Title: Arabidopsis thaliana At3g56130 Lipoyl-binding domain-containing protein

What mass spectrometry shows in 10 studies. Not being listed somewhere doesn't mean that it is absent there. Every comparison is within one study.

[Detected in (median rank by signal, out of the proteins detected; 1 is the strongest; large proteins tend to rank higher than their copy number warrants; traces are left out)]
embryo: #290 of 1900 (1 study)
leaf epidermis: #1300 of 3700 (1 study)
leaf: #1700 of 3100 (4 studies, 1200 to 2000)
root: #2700 of 7100 (2 studies, 2600 to 2800)
leaf epidermis (Arabidopsis thaliana with Fusarium graminearum): #2100 of 3600 (1 study)

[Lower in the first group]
pNHP1 line vs wild type [leaves of 28-day-old Arabidopsis thaliana plants]: 1.8x (n=3)
pNHP2 line vs wild type [leaves of 28-day-old Arabidopsis thaliana plants]: 1.6x (n=3)

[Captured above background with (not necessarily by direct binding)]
Turbo-FMT pull-down vs Turbo-YFP pull-down [streptavidin pull-downs of biotinylated proteins from Arabidopsis thaliana seedlings]: 2.7x (n=3)